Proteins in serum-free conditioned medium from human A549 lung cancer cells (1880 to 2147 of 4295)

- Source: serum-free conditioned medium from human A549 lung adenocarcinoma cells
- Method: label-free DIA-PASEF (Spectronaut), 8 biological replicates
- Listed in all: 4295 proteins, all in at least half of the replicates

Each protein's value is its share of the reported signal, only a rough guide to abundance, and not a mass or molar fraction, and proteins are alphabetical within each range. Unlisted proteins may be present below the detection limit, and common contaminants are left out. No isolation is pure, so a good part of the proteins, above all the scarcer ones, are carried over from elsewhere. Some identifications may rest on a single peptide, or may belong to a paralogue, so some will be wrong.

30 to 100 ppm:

| gene | accession | description | annotated in |
| --- | --- | --- | --- |
| ABI2 | Q9NYB9 | Abl interactor 2 | cytoplasm and nucleus |
| ACACA | Q13085 | Acetyl-CoA carboxylase 1 | cytoplasm and cytosol |
| ADD1 | P35611 | Alpha-adducin | cytoplasm and cytoskeleton |
| ADO | Q96SZ5 | 2-aminoethanethiol dioxygenase |  |
| ADRM1 | Q16186 | Proteasomal ubiquitin receptor ADRM1 | cytoplasm and nucleus |
| AFAP1L2 | Q8N4X5 | Actin filament-associated protein 1-like 2 | cytoplasm |
| AIP | O00170 | AH receptor-interacting protein | cytoplasm |
| ANXA6 | P08133 | Annexin A6 | cytoplasm and melanosome |
| ANXA7 | P20073 | Annexin A7 |  |
| AP2M1 | Q96CW1 | AP-2 complex subunit mu | cell membrane and membrane |
| ARF6 | P62330 | ADP-ribosylation factor 6 | cytoplasm and cytosol |
| ARG1 | P05089 | Arginase-1 | cytoplasm and cytoplasmic granule |
| ARHGAP17 | Q68EM7 | Rho GTPase-activating protein 17 | membrane and cytoplasm |
| ARPC5L | Q9BPX5 | Actin-related protein 2/3 complex subunit 5-like protein | cytoplasm and cytoskeleton |
| ATP6V1E1 | P36543 | V-type proton ATPase subunit E 1 | apical cell membrane and cytoplasmic vesicle |
| B3GALT6 | Q96L58 | Beta-1,3-galactosyltransferase 6 | Golgi |
| BANF1 | O75531 | Barrier-to-autointegration factor | nucleus and chromosome |
| BCLAF1 | Q9NYF8 | Bcl-2-associated transcription factor 1 | cytoplasm and nucleus |
| BMPER | Q8N8U9 | BMP-binding endothelial regulator protein | secreted |
| BPHL | Q86WA6 | Serine hydrolase BPHL | mitochondrion |
| BPNT2 | Q9NX62 | Golgi-resident adenosine 3',5'-bisphosphate 3'-phosphatase | Golgi |
| BTF3L4 | Q96K17 | Transcription factor BTF3 homolog 4 |  |
| C11orf68 | Q9H3H3 | UPF0696 protein C11orf68 |  |
| CAB39 | Q9Y376 | Calcium-binding protein 39 | cytoplasm |
| CAMK2B | Q13554 | Calcium/calmodulin-dependent protein kinase type II subunit beta | cytoplasm and cytoskeleton |
| CASP3 | P42574 | Caspase-3 | cytoplasm |
| CCAR2 | Q8N163 | Cell cycle and apoptosis regulator protein 2 | nucleus and cytoplasm |
| CCBE1 | Q6UXH8 | Collagen and calcium-binding EGF domain-containing protein 1 | secreted |
| CCDC12 | Q8WUD4 | Coiled-coil domain-containing protein 12 |  |
| CD2BP2 | O95400 | CD2 antigen cytoplasmic tail-binding protein 2 | cytoplasm and nucleus |
| CD99L2 | Q8TCZ2 | CD99 antigen-like protein 2 | cell membrane and cell junction |
| CDC5L | Q99459 | Cell division cycle 5-like protein | nucleus and cytoplasm |
| CHLSN | Q9BRJ6 | Protein cholesin | secreted |
| CHMP2B | Q9UQN3 | Charged multivesicular body protein 2b | cytoplasm and cytosol |
| CILP2 | Q8IUL8 | Cartilage intermediate layer protein 2 | secreted and extracellular space |
| CLEC11A | Q9Y240 | C-type lectin domain family 11 member A | cytoplasm and secreted |
| CLINT1 | Q14677 | Clathrin interactor 1 | cytoplasm and perinuclear region |
| CMAS | Q8NFW8 | N-acylneuraminate cytidylyltransferase | nucleus |
| CNP | P09543 | 2',3'-cyclic-nucleotide 3'-phosphodiesterase | membrane and melanosome |
| COL4A6 | Q14031 | Collagen alpha-6(IV) chain | secreted and extracellular space |
| COMMD6 | Q7Z4G1 | COMM domain-containing protein 6 | nucleus and cytoplasm |
| COMP | P49747 | Cartilage oligomeric matrix protein | secreted and extracellular space |
| COPRS | Q9NQ92 | Coordinator of PRMT5 and differentiation stimulator | nucleus |
| COPS6 | Q7L5N1 | COP9 signalosome complex subunit 6 | nucleus and cytoplasm |
| COPS8 | Q99627 | COP9 signalosome complex subunit 8 | cytoplasm and nucleus |
| CREG1 | O75629 | Protein CREG1 | secreted |
| CRYBG1 | Q9Y4K1 | Beta/gamma crystallin domain-containing protein 1 |  |
| CSDE1 | O75534 | Cold shock domain-containing protein E1 | cytoplasm and stress granule |
| CSNK2B | P67870 | Casein kinase II subunit beta | nucleus |
| CSTF1 | Q05048 | Cleavage stimulation factor subunit 1 | nucleus |
| CSTF3 | Q12996 | Cleavage stimulation factor subunit 3 | nucleus |
| CTSF | Q9UBX1 | Cathepsin F | lysosome |
| CUL3 | Q13618 | Cullin-3 | nucleus and Golgi |
| CUL4B | Q13620 | Cullin-4B | cytoplasm and nucleus |
| CYFIP1 | Q7L576 | Cytoplasmic FMR1-interacting protein 1 | cytoplasm and perinuclear region |
| DCPS | Q96C86 | m7GpppX diphosphatase | cytoplasm and nucleus |
| DCTN1 | Q14203 | Dynactin subunit 1 | cytoplasm and cytoskeleton |
| DDX19A | Q9NUU7 | ATP-dependent RNA helicase DDX19A | cytoplasm and nucleus |
| DHX16 | O60231 | Pre-mRNA-splicing factor ATP-dependent RNA helicase DHX16 | nucleus and nucleoplasm |
| DIABLO | Q9NR28 | Diablo IAP-binding mitochondrial protein | mitochondrion and cytoplasm |
| DNAJB11 | Q9UBS4 | DnaJ homolog subfamily B member 11 | endoplasmic reticulum |
| DNAJB4 | Q9UDY4 | DnaJ homolog subfamily B member 4 | cytoplasm and cell membrane |
| DNAJC7 | Q99615 | DnaJ homolog subfamily C member 7 | cytoplasm and nucleus |
| DNM1 | Q05193 | Dynamin-1 | cell membrane and membrane |
| DNPH1 | O43598 | 5-hydroxymethyl-dUMP N-hydrolase | cytoplasm and nucleus |
| DPYSL3 | Q14195 | Dihydropyrimidinase-related protein 3 | cytoplasm and cell projection |
| DR1 | Q01658 | Protein Dr1 | nucleus |
| DYNC1LI1 | Q9Y6G9 | Cytoplasmic dynein 1 light intermediate chain 1 | cytoplasm and chromosome |
| EFL1 | Q7Z2Z2 | Elongation factor-like GTPase 1 |  |
| EIF2B2 | P49770 | Translation initiation factor eIF2B subunit beta | cytoplasm and cytosol |
| ENO2 | P09104 | Gamma-enolase | cytoplasm and cell membrane |
| ENO3 | P13929 | Beta-enolase | cytoplasm |
| EPB41L1 | Q9H4G0 | Band 4.1-like protein 1 | cytoplasm and cytoskeleton |
| EPHB2 | P29323 | Ephrin type-B receptor 2 | cell membrane and cell projection |
| EPHX1 | P07099 | Epoxide hydrolase 1 | microsome membrane and endoplasmic reticulum |
| EPN1 | Q9Y6I3 | Epsin-1 | cytoplasm and cell membrane |
| EXOSC8 | Q96B26 | Exosome complex component RRP43 | cytoplasm and nucleus |
| EXOSC9 | Q06265 | Exosome complex component RRP45 | cytoplasm and nucleus |
| FBXO22 | Q8NEZ5 | F-box only protein 22 | cytoplasm and nucleus |
| FDXR | P22570 | NADPH:adrenodoxin oxidoreductase, mitochondrial | mitochondrion |
| FHL1 | Q13642 | Four and a half LIM domains protein 1 | cytoplasm and nucleus |
| FTO | Q9C0B1 | Alpha-ketoglutarate-dependent dioxygenase FTO | nucleus and cytoplasm |
| GALNT18 | Q6P9A2 | Polypeptide N-acetylgalactosaminyltransferase 18 | Golgi |
| GEMIN6 | Q8WXD5 | Gem-associated protein 6 | nucleus and nucleoplasm |
| GGT3P/GGT1/GGT2P | A6NGU5 | Putative glutathione hydrolase 3 proenzyme | membrane |
| GINS1 | Q14691 | DNA replication complex GINS protein PSF1 | nucleus and chromosome |
| GIPC1 | O14908 | PDZ domain-containing protein GIPC1 | cytoplasm and membrane |
| GMPPB | Q9Y5P6 | Mannose-1-phosphate guanylyltransferase catalytic subunit beta | cytoplasm |
| GNAI1 | P63096 | Guanine nucleotide-binding protein G(i) subunit alpha-1 | nucleus and cytoplasm |
| GNAI2 | P04899 | Guanine nucleotide-binding protein G(i) subunit alpha-2 | cytoplasm and cytoskeleton |
| GNAQ | P50148 | Guanine nucleotide-binding protein G(q) subunit alpha | cell membrane and Golgi |
| GNPDA2 | Q8TDQ7 | Glucosamine-6-phosphate deaminase 2 | cytoplasm |
| GNPNAT1 | Q96EK6 | Glucosamine 6-phosphate N-acetyltransferase | Golgi and endosome membrane |
| GOLGA3 | Q08378 | Golgin subfamily A member 3 | cytoplasm and Golgi |
| GOSR1 | O95249 | Golgi SNAP receptor complex member 1 | Golgi |
| GPC6 | Q9Y625 | Glypican-6 | cell membrane and secreted |
| GPS1 | Q13098 | COP9 signalosome complex subunit 1 | cytoplasm and nucleus |
| GRWD1 | Q9BQ67 | Glutamate-rich WD repeat-containing protein 1 | nucleus and nucleolus |
| HDDC2 | Q7Z4H3 | 5'-deoxynucleotidase HDDC2 |  |
| HK1 | P19367 | Hexokinase-1 | mitochondrion and cytoplasm |
| HPCAL1 | P37235 | Hippocalcin-like protein 1 | membrane |
| HSD17B4 | P51659 | Peroxisomal multifunctional enzyme type 2 | peroxisome |
| HSF1 | Q00613 | Heat shock factor protein 1 | nucleus and cytoplasm |
| HTATSF1 | O43719 | 17S U2 SnRNP complex component HTATSF1 | nucleus and chromosome |
| HTRA4 | P83105 | Serine protease HTRA4 | secreted |
| HUWE1 | Q7Z6Z7 | E3 ubiquitin-protein ligase HUWE1 | cytoplasm and nucleus |
| IARS1 | P41252 | Isoleucine--tRNA ligase, cytoplasmic | cytoplasm and cytosol |
| IDH2 | P48735 | Isocitrate dehydrogenase [NADP], mitochondrial | mitochondrion |
| IDH3A | P50213 | Isocitrate dehydrogenase [NAD] subunit alpha, mitochondrial | mitochondrion |
| IGFBP5 | P24593 | Insulin-like growth factor-binding protein 5 | secreted and cytoplasm |
| ILK | Q13418 | Scaffold protein ILK | cell junction and focal adhesion |
| IMPA2 | O14732 | Inositol monophosphatase 2 | cytoplasm |
| INA | Q16352 | Alpha-internexin |  |
| ITGA6 | P23229 | Integrin alpha-6 | cell membrane |
| ITGB5 | P18084 | Integrin beta-5 | cell membrane |
| ITPA | Q9BY32 | Inosine triphosphate pyrophosphatase | cytoplasm |
| JUP | P14923 | Junction plakoglobin | cell junction and adherens junction |
| KIF5B | P33176 | Kinesin-1 heavy chain | cytoplasm and cytoskeleton |
| KPNA3 | O00505 | Importin subunit alpha-4 | cytoplasm and nucleus |
| KPNA4 | O00629 | Importin subunit alpha-3 | cytoplasm and nucleus |
| KPNA6 | O60684 | Importin subunit alpha-7 |  |
| LAGE3 | Q14657 | EKC/KEOPS complex subunit LAGE3 | cytoplasm and nucleus |
| LCP1 | P13796 | Plastin-2 | cytoplasm and cytoskeleton |
| LHPP | Q9H008 | Phospholysine phosphohistidine inorganic pyrophosphate phosphatase | cytoplasm and nucleus |
| LIN7C | Q9NUP9 | Protein lin-7 homolog C | cell membrane and basolateral cell membrane |
| LNPEP | Q9UIQ6 | Leucyl-cystinyl aminopeptidase | cell membrane and secreted |
| LRRC47 | Q8N1G4 | Leucine-rich repeat-containing protein 47 |  |
| LYPLA2 | O95372 | Acyl-protein thioesterase 2 | cytoplasm |
| MANBA | O00462 | Beta-mannosidase | lysosome |
| MAP1LC3B2/MAP1LC3B | A6NCE7 | Microtubule-associated protein 1 light chain 3 beta 2 | cytoplasmic vesicle and autophagosome membrane |
| MAP3K20 | Q9NYL2 | Mitogen-activated protein kinase kinase kinase 20 | cytoplasm and nucleus |
| MAVS | Q7Z434 | Mitochondrial antiviral-signaling protein | mitochondrion and peroxisome |
| MB | P02144 | Myoglobin | cytoplasm and sarcoplasm |
| MCFD2 | Q8NI22 | Multiple coagulation factor deficiency protein 2 | endoplasmic reticulum and Golgi |
| MEGF9 | Q9H1U4 | Multiple epidermal growth factor-like domains protein 9 | membrane |
| MGAT4B | Q9UQ53 | Alpha-1,3-mannosyl-glycoprotein 4-beta-N-acetylglucosaminyltransferase B | Golgi |
| MIA3 | Q5JRA6 | Transport and Golgi organization protein 1 homolog | endoplasmic reticulum |
| MIPEP | Q99797 | Mitochondrial intermediate peptidase | mitochondrion |
| MMP2 | P08253 | 72 kDa type IV collagenase | secreted and extracellular space |
| MPRIP | Q6WCQ1 | Myosin phosphatase Rho-interacting protein | cytoplasm and cytoskeleton |
| NAA20 | P61599 | N-alpha-acetyltransferase 20 | cytoplasm and nucleus |
| NADSYN1 | Q6IA69 | Glutamine-dependent NAD(+) synthetase |  |
| NDRG1 | Q92597 | Protein NDRG1 | cytoplasm and cytosol |
| NECTIN1 | Q15223 | Nectin-1 | cell membrane and cell junction |
| NEK9 | Q8TD19 | Serine/threonine-protein kinase Nek9 | cytoplasm and nucleus |
| NIP7 | Q9Y221 | 60S ribosome subunit biogenesis protein NIP7 homolog | nucleus and nucleolus |
| NLE1 | Q9NVX2 | Notchless protein homolog 1 | nucleus and nucleolus |
| NPEPL1 | Q8NDH3 | Probable aminopeptidase NPEPL1 |  |
| NRAS | P01111 | GTPase NRas | cell membrane and Golgi |
| NUDT2 | P50583 | Bis(5'-nucleosyl)-tetraphosphatase [asymmetrical] |  |
| NUDT3 | O95989 | Diphosphoinositol polyphosphate phosphohydrolase 1 | cytoplasm and nucleus |
| NUP214 | P35658 | Nuclear pore complex protein Nup214 | nucleus and nuclear pore complex |
| NXN | Q6DKJ4 | Nucleoredoxin | cytoplasm and cytosol |
| PAPLN | O95428 | Papilin | secreted |
| PARP4 | Q9UKK3 | Protein mono-ADP-ribosyltransferase PARP4 | cytoplasm and nucleus |
| PAWR | Q96IZ0 | PRKC apoptosis WT1 regulator protein | cytoplasm and nucleus |
| PCSK5 | Q92824 | Proprotein convertase subtilisin/kexin type 5 | secreted and endomembrane system |
| PDCL3 | Q9H2J4 | Phosducin-like protein 3 | cytoplasm and perinuclear region |
| PDE12 | Q6L8Q7 | 2',5'-phosphodiesterase 12 | mitochondrion |
| PDE6D | O43924 | Retinal rod rhodopsin-sensitive cGMP 3',5'-cyclic phosphodiesterase subunit delta | cytoplasm and cytosol |
| PGGT1B | P53609 | Geranylgeranyl transferase type-1 subunit beta |  |
| PITRM1 | Q5JRX3 | Presequence protease, mitochondrial | mitochondrion |
| PLAUR | Q03405 | Urokinase plasminogen activator surface receptor | cell membrane and cell projection |
| PLVAP | Q9BX97 | Plasmalemma vesicle-associated protein | cell membrane and membrane |
| PNPT1 | Q8TCS8 | Polyribonucleotide nucleotidyltransferase 1, mitochondrial | cytoplasm and mitochondrion |
| POLR1G | O15446 | DNA-directed RNA polymerase I subunit RPA34 | nucleus and nucleolus |
| POLR2L | P62875 | DNA-directed RNA polymerases I, II, and III subunit RPABC5 | nucleus and nucleolus |
| POMGNT1 | Q8WZA1 | Protein O-linked-mannose beta-1,2-N-acetylglucosaminyltransferase 1 | Golgi |
| PPAT | Q06203 | Amidophosphoribosyltransferase |  |
| PPID | Q08752 | Peptidyl-prolyl cis-trans isomerase D | cytoplasm and nucleus |
| PPP1CC | P36873 | Serine/threonine-protein phosphatase PP1-gamma catalytic subunit | cytoplasm and nucleus |
| PPP1R12A | O14974 | Protein phosphatase 1 regulatory subunit 12A | cytoplasm and cytoskeleton |
| PREPL | Q4J6C6 | Prolyl endopeptidase-like | cytoplasm and cytosol |
| PRPF8 | Q6P2Q9 | Pre-mRNA-processing-splicing factor 8 | nucleus |
| PRRC2C | Q9Y520 | Protein PRRC2C | cytoplasm and stress granule |
| PRTFDC1 | Q9NRG1 | Phosphoribosyltransferase domain-containing protein 1 |  |
| PSIP1 | O75475 | PC4 and SFRS1-interacting protein | nucleus |
| PSMB8 | P28062 | Proteasome subunit beta type-8 | cytoplasm and nucleus |
| PSMD10 | O75832 | 26S proteasome non-ATPase regulatory subunit 10 | cytoplasm and nucleus |
| PSME3IP1 | Q9GZU8 | PSME3-interacting protein | nucleus |
| PTK2 | Q05397 | Focal adhesion kinase 1 | cell junction and focal adhesion |
| PTK7 | Q13308 | Inactive tyrosine-protein kinase 7 | membrane and cell junction |
| QPRT | Q15274 | Nicotinate-nucleotide pyrophosphorylase [carboxylating] |  |
| RAB21 | Q9UL25 | Ras-related protein Rab-21 | endoplasmic reticulum and Golgi |
| RAB3GAP1 | Q15042 | Rab3 GTPase-activating protein catalytic subunit | cytoplasm and endoplasmic reticulum |
| RAB5C | P51148 | Ras-related protein Rab-5C | cell membrane and early endosome membrane |
| RABEPK | Q7Z6M1 | Rab9 effector protein with kelch motifs | cytoplasm and endosome membrane |
| RAI14 | Q9P0K7 | Ankycorbin | cytoplasm and cytoskeleton |
| RALB | P11234 | Ras-related protein Ral-B | cell membrane and midbody |
| RBM12 | Q9NTZ6 | RNA-binding protein 12 | nucleus |
| RCC1 | P18754 | Regulator of chromosome condensation | nucleus and chromosome |
| ROCK2 | O75116 | Rho-associated protein kinase 2 | cytoplasm and cell membrane |
| RPA1 | P27694 | Replication protein A 70 kDa DNA-binding subunit | nucleus and pml body |
| RPE | Q96AT9 | Ribulose-phosphate 3-epimerase |  |
| RPL14 | P50914 | Large ribosomal subunit protein eL14 | cytoplasm |
| RPL21 | P46778 | Large ribosomal subunit protein eL21 | cytoplasm and cytosol |
| RPL3 | P39023 | Large ribosomal subunit protein uL3 | nucleus and nucleolus |
| RPL35 | P42766 | Large ribosomal subunit protein uL29 | cytoplasm |
| RPL36 | Q9Y3U8 | Large ribosomal subunit protein eL36 | cytoplasm and cytosol |
| RRBP1 | Q9P2E9 | Ribosome-binding protein 1 | endoplasmic reticulum |
| RSL1D1 | O76021 | Ribosomal L1 domain-containing protein 1 | nucleus and nucleolus |
| SAFB | Q15424 | Scaffold attachment factor B1 | nucleus |
| SCRIB | Q14160 | Protein scribble homolog | cell membrane and cell junction |
| SDHA | P31040 | Succinate dehydrogenase [ubiquinone] flavoprotein subunit, mitochondrial | mitochondrion |
| SEC14L2 | O76054 | SEC14-like protein 2 | cytoplasm and nucleus |
| SEC23IP | Q9Y6Y8 | SEC23-interacting protein | cytoplasmic vesicle and copii-coated vesicle membrane |
| SGSH | P51688 | N-sulphoglucosamine sulphohydrolase | lysosome |
| SIL1 | Q9H173 | Nucleotide exchange factor SIL1 | endoplasmic reticulum |
| SLC22A4 | Q9H015 | Solute carrier family 22 member 4 | apical cell membrane and basal cell membrane |
| SLC25A3 | Q00325 | Solute carrier family 25 member 3 | mitochondrion |
| SLC2A1 | P11166 | Solute carrier family 2, facilitated glucose transporter member 1 | cell membrane and melanosome |
| SMAD3 | P84022 | Mothers against decapentaplegic homolog 3 | cytoplasm and nucleus |
| SMAP | O00193 | Small acidic protein |  |
| SMNDC1 | O75940 | Survival of motor neuron-related-splicing factor 30 | nucleus and cajal body |
| SNRNP40 | Q96DI7 | U5 small nuclear ribonucleoprotein 40 kDa protein | nucleus |
| SNX3 | O60493 | Sorting nexin-3 | early endosome and cytoplasmic vesicle |
| SPATA31F1 | Q6ZU69 | Protein SPATA31F1 | membrane |
| SPPL2C | Q8IUH8 | Signal peptide peptidase-like 2C | endoplasmic reticulum |
| SRRM2 | Q9UQ35 | Serine/arginine repetitive matrix protein 2 | nucleus |
| SRSF6 | Q13247 | Serine/arginine-rich splicing factor 6 | nucleus |
| SSU72 | Q9NP77 | RNA polymerase II subunit A C-terminal domain phosphatase SSU72 | nucleus and cytoplasm |
| ST3GAL1 | Q11201 | CMP-N-acetylneuraminate-beta-galactosamide-alpha-2,3-sialyltransferase 1 | Golgi and secreted |
| STOM | P27105 | Stomatin | cell membrane and cytoplasm |
| SUCLG2 | Q96I99 | Succinate--CoA ligase [GDP-forming] subunit beta, mitochondrial | mitochondrion |
| SYNGR2 | O43760 | Synaptogyrin-2 | cytoplasmic vesicle membrane and cytoplasmic vesicle |
| TACC2 | O95359 | Transforming acidic coiled-coil-containing protein 2 | cytoplasm and nucleus |
| TARDBP | Q13148 | TAR DNA-binding protein 43 | nucleus and cytoplasm |
| TCERG1 | O14776 | Transcription elongation regulator 1 | nucleus |
| TFPI2 | P48307 | Tissue factor pathway inhibitor 2 | secreted |
| THG1L | Q9NWX6 | Probable tRNA(His) guanylyltransferase | cytoplasm and mitochondrion |
| THRAP3 | Q9Y2W1 | Thyroid hormone receptor-associated protein 3 | nucleus and nucleoplasm |
| TIMM8A | O60220 | Mitochondrial import inner membrane translocase subunit Tim8 A | mitochondrion |
| TKFC | Q3LXA3 | Triokinase/FMN cyclase |  |
| TLN2 | Q9Y4G6 | Talin-2 | cytoplasm and cell junction |
| TMED4 | Q7Z7H5 | Transmembrane emp24 domain-containing protein 4 | endoplasmic reticulum |
| TMEM266 | Q2M3C6 | Transmembrane protein 266 | cell membrane and cell projection |
| TOLLIP | Q9H0E2 | Toll-interacting protein | cytoplasm and endosome |
| TOM1 | O60784 | Target of Myb1 membrane trafficking protein | cytoplasm and endosome membrane |
| TPR | P12270 | Nucleoprotein TPR | nucleus and nuclear pore complex |
| TPX2 | Q9ULW0 | Targeting protein for Xklp2 | nucleus and cytoplasm |
| TRA2A | Q13595 | Transformer-2 protein homolog alpha | nucleus |
| TSEN15 | Q8WW01 | tRNA-splicing endonuclease subunit Sen15 | nucleus and nucleolus |
| TST | Q16762 | Thiosulfate sulfurtransferase | mitochondrion |
| TWF2 | Q6IBS0 | Twinfilin-2 | cytoplasm and cytoskeleton |
| TXNRD2 | Q9NNW7 | Thioredoxin reductase 2, mitochondrial | mitochondrion |
| UAP1 | Q16222 | UDP-N-acetylhexosamine pyrophosphorylase | cytoplasm and cytosol |
| UBA5 | Q9GZZ9 | Ubiquitin-like modifier-activating enzyme 5 | cytoplasm and nucleus |
| UBE2S | Q16763 | Ubiquitin-conjugating enzyme E2 S |  |
| UBE2T | Q9NPD8 | Ubiquitin-conjugating enzyme E2 T | nucleus |
| UBXN1 | Q04323 | UBX domain-containing protein 1 | cytoplasm |
| UBXN7 | O94888 | UBX domain-containing protein 7 | nucleus |
| UFL1 | O94874 | E3 UFM1-protein ligase 1 | endoplasmic reticulum and cytoplasm |
| UNC45A | Q9H3U1 | Protein unc-45 homolog A | cytoplasm and perinuclear region |
| UPF1 | Q92900 | Regulator of nonsense transcripts 1 | cytoplasm and p-body |
| USP9X | Q93008 | Ubiquitin carboxyl-terminal hydrolase 9X | cytoplasm and cytosol |
| UXS1 | Q8NBZ7 | UDP-glucuronic acid decarboxylase 1 | Golgi |
| VAMP2 | P63027 | Vesicle-associated membrane protein 2 | cytoplasmic vesicle and secretory vesicle |
| VAPB | O95292 | Vesicle-associated membrane protein-associated protein B/C | endoplasmic reticulum |
| VPS28 | Q9UK41 | Vacuolar protein sorting-associated protein 28 homolog | cell membrane and late endosome membrane |
| WBP2 | Q969T9 | WW domain-binding protein 2 | cytoplasm and nucleus |
| WDR4 | P57081 | tRNA (guanine-N(7)-)-methyltransferase non-catalytic subunit WDR4 | nucleus and chromosome |
| WDR48 | Q8TAF3 | WD repeat-containing protein 48 | nucleus and cytoplasm |
| WIPF2 | Q8TF74 | WAS/WASL-interacting protein family member 2 | cytoplasm and cytoskeleton |
| WNK1 | Q9H4A3 | Serine/threonine-protein kinase WNK1 | cytoplasm and nucleus |
| XPO5 | Q9HAV4 | Exportin-5 | nucleus and cytoplasm |
| XYLT2 | Q9H1B5 | Xylosyltransferase 2 | Golgi and secreted |
| YLPM1 | P49750 | YLP motif-containing protein 1 | nucleus |
| ZFR | Q96KR1 | Zinc finger RNA-binding protein | nucleus and cytoplasm |